# Staphylococcus aureus Phosphoesterase (SAUSA300_1051) [A0A0H2XFL3]

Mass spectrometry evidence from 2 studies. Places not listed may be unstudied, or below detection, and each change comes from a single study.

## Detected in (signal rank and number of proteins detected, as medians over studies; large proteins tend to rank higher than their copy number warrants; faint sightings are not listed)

cultured cells [no. 1200 of 1900 (2 studies, 1200 to 1300)]

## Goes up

Staphylococcus aureus USA300 Lac (JE2) cells; 6 µM L15 (5 h) vs DMSO: 2.8-fold (n=4)

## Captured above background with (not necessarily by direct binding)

Staphylococcus aureus USA300 Lac (JE2) cells, UV-irradiated, biotin-clicked and streptavidin-enriched; 3 µM L15 probe vs DMSO: 2.1-fold (n=4)